# PP_3814 Polyamine ABC transporter, periplasmic polyamine-binding protein in Pseudomonas putida

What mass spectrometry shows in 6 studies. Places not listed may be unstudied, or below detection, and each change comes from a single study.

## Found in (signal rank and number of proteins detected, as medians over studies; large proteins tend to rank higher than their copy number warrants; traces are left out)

• cultured cells	no. 1300 of 2100 (5 studies, 1100 to 2400)

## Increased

• gacA deletion vs parent strain, in engineered Pseudomonas putida KT2440 strain 2162 cells: 4.6x (n=4)
• 1 g/L isoprenol vs glucose, in Pseudomonas putida KT2440 wild-type cells carrying plasmid pTE518: 3.5x (n=2)
• 2 g/L isoprenol vs glucose, in Pseudomonas putida KT2440 wild-type cells carrying plasmid pTE518: 3.8x (n=2)
• 24 h vs 8 h in tubes, in Pseudomonas putida KT2440 engineered strain 2595: quantified only in tube 24 h (n=3)

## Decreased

• L-malate added to D-alanine vs D-alanine alone, in engineered Pseudomonas putida KT2440 strain grown in M9 minimal medium: 12x (n=3)
• 0.5 uM PQQ vs DMSO, start-phase culture, in Pseudomonas putida KT2440 cells: 2.2x (n=4)
• 50 uM PQQ vs DMSO, start-phase culture, in Pseudomonas putida KT2440 cells: 3x (n=4)

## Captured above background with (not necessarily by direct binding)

• PQQ2 probe vs native PQQ, in Pseudomonas putida KT2440 cells labeled in situ and enriched on streptavidin: 3.1x (n=4)